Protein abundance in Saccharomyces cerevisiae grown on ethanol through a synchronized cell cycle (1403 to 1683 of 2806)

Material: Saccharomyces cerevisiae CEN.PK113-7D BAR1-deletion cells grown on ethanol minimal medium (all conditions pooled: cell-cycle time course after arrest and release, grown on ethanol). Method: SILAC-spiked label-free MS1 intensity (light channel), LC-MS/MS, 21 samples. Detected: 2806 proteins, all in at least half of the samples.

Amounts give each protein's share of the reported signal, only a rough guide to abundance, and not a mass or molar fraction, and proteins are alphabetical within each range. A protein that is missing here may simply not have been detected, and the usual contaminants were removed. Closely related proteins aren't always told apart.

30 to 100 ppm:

| Gene | Accession |
| --- | --- |
| ARP9 | Q05123 |
| BRE1 | Q07457 |
| CYB5 | P40312 |
| CYT2 | Q00873 |
| DBP10 | Q12389 |
| DCP2 | P53550 |
| DPL1 | Q05567 |
| ERG5 | P54781 |
| FOL1 | P53848 |
| GBP2 | P25555 |
| HHO1 | P53551 |
| HOF1 | Q05080 |
| ICP55 | P40051 |
| IST2 | P38250 |
| KEL1 | P38853 |
| KRE2 | P27809 |
| LIP5 | P32875 |
| MCM6 | P53091 |
| MHO1 | P47085 |
| MRPL50 | P53724 |
| MSW1 | P04803 |
| MYO3 | P36006 |
| NAB2 | P32505 |
| NIC96 | P34077 |
| NPL4 | P33755 |
| NRD1 | P53617 |
| NSA1 | P53136 |
| NUP133 | P36161 |
| NUP145 | P49687 |
| OPI10 | Q08202 |
| PAT1 | P25644 |
| PUS4 | P48567 |
| PYK2 | P52489 |
| RFC4 | P40339 |
| RNH70 | P53331 |
| RPA49 | Q01080 |
| RPC19 | P28000 |
| RRP15 | Q06511 |
| SAS10 | Q12136 |
| SEY1 | Q99287 |
| SHE3 | P38272 |
| SOL1 | P50278 |
| TFG1 | P41895 |
| TRM732 | Q03496 |
| TY1B-OL | Q12273 |
| TYR1 | P20049 |
| UBC8 | P28263 |
| UBP2 | Q01476 |
| VTC2 | P43585 |
| YDL144C | Q07589 |
| YER134C | P40081 |
| YGR210C | P42942 |
| YIM1 | P28625 |
| YPD1 | Q07688 |
| YPK1 | P12688 |
| YPR063C | Q12160 |
| YRB2 | P40517 |

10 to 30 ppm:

| Gene name | Accession |
| --- | --- |
| ABD1 | P32783 |
| ADD66 | P36040 |
| ADH5 | P38113 |
| AIM10 | P39965 |
| AIM21 | P40563 |
| AIM7 | Q12156 |
| ARE2 | P53629 |
| ARH1 | P48360 |
| ARK1 | P53974 |
| ARO9 | P38840 |
| AST1 | P35183 |
| BCS1 | P32839 |
| BNA2 | P47125 |
| BUD32 | P53323 |
| BUG1 | Q12191 |
| BZZ1 | P38822 |
| CAB4 | P53332 |
| CAP2 | P13517 |
| CBF1 | P17106 |
| CCA1 | P21269 |
| CDC39 | P25655 |
| CEG1 | Q01159 |
| CHD1 | P32657 |
| CKA1 | P15790 |
| CKB2 | P38930 |
| CMK2 | P22517 |
| CMP2 | P14747 |
| CNA1 | P23287 |
| COQ1 | P18900 |
| COX14 | P39103 |
| DBP7 | P36120 |
| DID4 | P36108 |
| DIG1 | Q03063 |
| DOG2/DOG1 | P38773 |
| DSD1 | P53095 |
| ECM14 | P38836 |
| ECM31 | P38122 |
| EDC3 | P39998 |
| ELO2 | P25358 |
| EMC2 | P47133 |
| ENT1 | Q12518 |
| ENT5 | Q03769 |
| ESF2 | P53743 |
| FAP7 | Q12055 |
| FAR8 | Q05040 |
| FSH3 | Q99369 |
| GAL83 | Q04739 |
| GCD14 | P46959 |
| GCD7 | P32502 |
| GDA1 | P32621 |
| GET4 | Q12125 |
| GIN4 | Q12263 |
| GLC3 | P32775 |
| GLE2 | P40066 |
| GOS1 | P38736 |
| GTS1 | P40956 |
| HPM1 | P40481 |
| HRB1 | P38922 |
| HSM3 | P38348 |
| HTZ1 | Q12692 |
| IFA38 | P38286 |
| IMD4 | P50094 |
| IMO32 | P53219 |
| IPI3 | P53877 |
| IRC21 | Q04772 |
| ISM1 | P48526 |
| JAC1 | P53193 |
| KEL3 | Q08979 |
| LCB4 | Q12246 |
| LHS1 | P36016 |
| LSB5 | P25369 |
| LSM2 | P38203 |
| LSM3 | P57743 |
| MAK16 | P10962 |
| MDN1 | Q12019 |
| MIC12 | P38341 |
| MIX14 | Q04341 |
| MPC1 | P53157 |
| MRH1 | Q12117 |
| MRN1 | Q08925 |
| MRPL25 | P23369 |
| MRPS16 | Q02608 |
| MSF1 | P08425 |
| MSH1 | P25846 |
| MSY1 | P48527 |
| MTF2 | P10849 |
| NAM7 | P30771 |
| NBR9 | Q08954 |
| NGL2 | Q03264 |
| NMA1 | Q06178 |
| NNT1 | Q05874 |
| NOP53 | Q12080 |
| NOP9 | P47077 |
| NOT3 | P06102 |
| NOT5 | Q12514 |
| NUP100 | Q02629 |
| NUP60 | P39705 |
| OTU1 | P43558 |
| PAM17 | P36147 |
| PAN6 | P40459 |
| PAR32 | Q12515 |
| PBS2 | P08018 |
| PEP1 | P32319 |
| PEP8 | P40335 |
| PET191 | Q02772 |
| PEX19 | Q07418 |
| PFD1 | P46988 |
| PHA2 | P32452 |
| PLP2 | Q12017 |
| PMR1 | P13586 |
| PMT1 | P33775 |
| PMT2 | P31382 |
| PMU1 | P36069 |
| POL5 | P39985 |
| PPA2 | P28239 |
| PRP19 | P32523 |
| PST1 | Q12355 |
| PTC7 | P38797 |
| PTK2 | P47116 |
| PWP2 | P25635 |
| RAD52 | P06778 |
| RAP1 | P11938 |
| RBK1 | P25332 |
| RCF2 | P53721 |
| RCK2 | P38623 |
| REI1 | P38344 |
| RET3 | P53600 |
| REX4 | Q08237 |
| RFA2 | P26754 |
| RFC1 | P38630 |
| RFC2 | P40348 |
| RFC5 | P38251 |
| RGD2 | P43556 |
| RIO2 | P40160 |
| RPA12 | P32529 |
| RPC37 | P36121 |
| RPM2 | Q02773 |
| RPN13 | O13563 |
| RRP14 | P36080 |
| RRP7 | P25368 |
| RSC4 | Q02206 |
| RSC58 | Q07979 |
| RSM18 | P40033 |
| RSM27 | P53305 |
| RTT103 | Q05543 |
| RUD3 | Q12234 |
| RUP1 | Q12242 |
| SAM50 | P53969 |
| SCH9 | P11792 |
| SCO1 | P23833 |
| SEC1 | P30619 |
| SEC22 | P22214 |
| SEC4 | P07560 |
| SEC62 | P21825 |
| SEC63 | P14906 |
| SEC66 | P33754 |
| SEC72 | P39742 |
| SEG1 | Q04279 |
| SGT1 | Q08446 |
| SIN3 | P22579 |
| SLF1 | Q12034 |
| SMB1 | P40018 |
| SMC1 | P32908 |
| SMM1 | P53720 |
| SMY2 | P32909 |
| SNC2 | P33328 |
| SPC3 | Q12133 |
| SPE4 | Q12455 |
| SPT15 | P13393 |
| SQT1 | P35184 |
| STH1 | P32597 |
| STO1 | P34160 |
| STR2 | P47164 |
| SUB1 | P54000 |
| SXM1 | Q04175 |
| TAH18 | Q12181 |
| TCD2 | P36101 |
| TFG2 | P41896 |
| THR1 | P17423 |
| TIM17 | P39515 |
| TIM8 | P57744 |
| TOP1 | P04786 |
| TOP2 | P06786 |
| TPD3 | P31383 |
| TRL1 | P09880 |
| TRM112 | P53738 |
| TRM2 | P33753 |
| TRM5 | P38793 |
| TSC13 | Q99190 |
| UBA4 | P38820 |
| UBP1 | P25037 |
| UBP14 | P38237 |
| UBX4 | P54730 |
| UME1 | Q03010 |
| URE2 | P23202 |
| UTP15 | Q04305 |
| UTP20 | P35194 |
| UTP6 | Q02354 |
| UTP7 | P40055 |
| UTP8 | P53276 |
| VPS17 | P32913 |
| VPS74 | Q06385 |
| VTC4 | P47075 |
| YBR137W | P38276 |
| YBT1 | P32386 |
| YCR087C-A | P37263 |
| YCR090C | P25654 |
| YDR381C-A | Q3E6R5 |
| YER010C | P40011 |
| YET3 | Q07451 |
| YJL213W | P40896 |
| YKL063C | P35725 |
| YKL091C | P33324 |
| YKR018C | P36114 |
| YLR118C | Q12354 |
| YLR225C | Q05948 |
| YLR287C | Q05881 |
| YML079W | Q03629 |
| YNL108C | P53929 |
| YNR034W-A | Q3E841 |
| YNR040W | P53736 |
| YOR283W | Q12040 |
| YPT7 | P32939 |
| ZPS1 | Q12512 |